Tumor necrosis factor alpha-induced protein 2a isoform X1 (tnfaip2a), Danio rerio [A0A8M2B7A4]

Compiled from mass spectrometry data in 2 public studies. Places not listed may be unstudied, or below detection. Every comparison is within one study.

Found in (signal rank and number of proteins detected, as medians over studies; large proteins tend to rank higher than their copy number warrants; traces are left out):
- PAC2 cells	#1500 of 6400 (1 study)
- sperm	#2100 of 4700 (1 study)

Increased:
- day 14 (stationary phase) vs day 8 (exponential phase) — zebrafish PAC2 embryonic cell line cultured cells — 3.4× (n=4)